# CADPS Calcium dependent secretion activator, Sus scrofa

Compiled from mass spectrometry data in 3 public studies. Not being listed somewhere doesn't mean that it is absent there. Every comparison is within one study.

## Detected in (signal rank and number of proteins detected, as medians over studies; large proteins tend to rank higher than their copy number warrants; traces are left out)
* pituitary gland  #250 of 6400 (1 study)
* cerebral cortex  #490 of 4600 (1 study)
* caudate nucleus  #640 of 5100 (1 study)
* pancreas  #3700 of 6000 (1 study)